Title: rsmJ (Ribosomal RNA small subunit methyltransferase J), Pseudomonas putida

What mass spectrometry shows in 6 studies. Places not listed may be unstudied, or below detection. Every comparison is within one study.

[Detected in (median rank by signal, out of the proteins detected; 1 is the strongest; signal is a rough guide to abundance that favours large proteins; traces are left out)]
cultured cells | rank 1400 of 2400 (4 studies, 1200 to 1900)

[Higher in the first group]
isoprenol vs no isoprenol, in Pseudomonas putida KT2440 strain HGL0638 cultured in M9 glucose medium: 1.8x (n=3)

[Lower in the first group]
acetate vs glucose as carbon source, in Pseudomonas putida KT2440 wild-type strain cultures: 3.2x (n=3)
CRISPRi PP_0751+PP_4191 vs control strain, in Pseudomonas putida KT2440 CRISPRi strains engineered for isoprenol production: quantified only in control (n=3)
CRISPRi PP_0812+PP_0813 vs control strain, in Pseudomonas putida KT2440 CRISPRi strains engineered for isoprenol production: quantified only in control (n=3)